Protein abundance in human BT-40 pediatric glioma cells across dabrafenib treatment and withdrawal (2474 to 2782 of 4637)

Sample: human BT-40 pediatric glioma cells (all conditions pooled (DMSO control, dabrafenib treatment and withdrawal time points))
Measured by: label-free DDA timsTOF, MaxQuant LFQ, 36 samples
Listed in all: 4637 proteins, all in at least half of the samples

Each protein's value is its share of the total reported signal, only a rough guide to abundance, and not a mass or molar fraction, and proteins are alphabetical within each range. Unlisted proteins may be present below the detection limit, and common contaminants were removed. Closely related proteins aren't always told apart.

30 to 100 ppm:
AAK1
AAMP
AATF
ABCA1
ABCD3
ABCF3
ABI2
ACACA
ACTR10
ADGRE5
ADISSP
ADPRS
AFAP1L1
AGL
AGO2
AGRN
AGTRAP
AKAP13
ALDH1L1
ALDH1L2
ALDH3A2
ALDH4A1
AMOTL2
ARFGAP2
ARFGAP3
ARHGEF10
ARHGEF7
ARMC10
ASAP1
ASAP2
ASCC3
ATF7IP
ATG4B
ATP11A
ATP13A1
ATP6V1C1
B3GAT3
BABAM1
BCAR1
BICD2
BMS1
BNIP3L
BRAT1
BTF3
C11orf68
CAMK1D
CCDC50
CD151
CD55
CDC34
CERS2
CHAMP1
CHLSN
CISD1
CISD2
CNOT10
CNOT3
CNPY3
CNPY4
COG5
COL12A1
COMMD3
COMMD8
COPS7A
CPNE2
CPSF3
CTCF
CTR9
CUL4A
CWC27
DAP3
DCUN1D1
DDI2
DHODH
DHX38
DNAJC21
DNAJC7
DOCK4
DOCK7
DPY30
DST
DUSP12
DYNC2H1
ECSIT
EED
EGLN1
EIF2B4
EIF4G3
EPM2AIP1
EPS15
EXOSC5
FADD
FAM91A1
FAS
FECH
FLOT1
FLYWCH2
FMNL2
FNDC3A
GABPA
GALNT7
GAP43
GAPVD1
GATD1
GBA1
GCDH
GCFC2
GCLC
GLRX5
GNS
GOLGA2
GOLGB1
GRWD1
GTF2F1
GTF3C1
HARS2
HEATR1
HLCS
HMBS
HMG20A
HPCAL1
HS2ST1
HSD17B11
HSPA14
HSPBP1
INTS3
IPO11
IPO8
ITGA3
ITGB3
ITGB5
ITSN1
KANK1
KDM1A
KDR
KIF2A
KLHL9
LMCD1
LSG1
LSM14A
LUC7L
MAP1LC3B2/MAP1LC3B/MAP1LC3A
MAPKAPK2
MARK2
MBOAT7
MDK
MECP2
MECR
MED15
METAP1D
METTL3
MFF
MFGE8
MKI67
MLPH
MMAA
MMUT
MPRIP
MRPL13
MRPL42
MRPL46
MRPL48
MRPL53
MRPL58
MRPS7
MRPS9
MRRF
MSH6
MVD
MYADM
NAA25
NCAPD2
NDUFB8
NELFA
NELFCD
NEU1
NHLRC2
NOC4L
NOL10
NOSIP
NPEPL1
NUDT16
NUDT9
NUP50
NUP85
NXF1
OASL
ODR4
OGT
OPLAH
PACSIN3
PARP14
PATL1
PCDHGB1
PCYOX1
PDCL3
PDXDC1
PEX14
PIGK
PKN1
PLEK2
PMM2
POFUT2
POGLUT1
POLD2
POLDIP3
POLR1B
POLR1G
POLR2A
POLR2E
POLR2H
PPFIA1
PPIH
PPM1B
PPP1CC
PPP2R1B
PRCP
PREPL
PRKAR2B
PTMA
PUM3
PYCR2
QSOX2
RAB23
RACGAP1
RAI14
RAMAC/RAMACL
RANBP9
RAPH1
RBBP6
RBBP9
RBM22
RBM27
RCL1
REPS1
RFC3
RFX5
RIDA
RIOK2
RMDN1
RNMT
RPA1
RPL22L1
RRP1B
RRP8
RSF1
RTF1
S1PR1
SACM1L
SCUBE3
SDHB
SESN2
SF3B6
SIN3A
SLC12A4
SLC27A4
SMCHD1
SNX5
SPC24
SRPK2
SRXN1
STK39
STRN4
STXBP1
STXBP3
SUPT5H
SURF4
SUSD2
SZRD1
TBC1D9B
TBL3
THEM4
THOC6
THY1
THYN1
TIMM10B
TMEM119
TMEM126A
TMEM87A
TNFRSF10B
TOR1B
TRAF3
TREX1
TRIO
TRIP12
TRMT6
TRMT61A
TRNT1
TUBGCP3
UACA
UBE2E3
UBE3C
UBR5
UNC119B
UPF2
UQCC1
USP24
USP53
VPS11
VPS37B
WASF2
WDR55
WWC3
ZC3H4
ZCCHC3
ZCCHC8
ZFP91
ZNF512
ZW10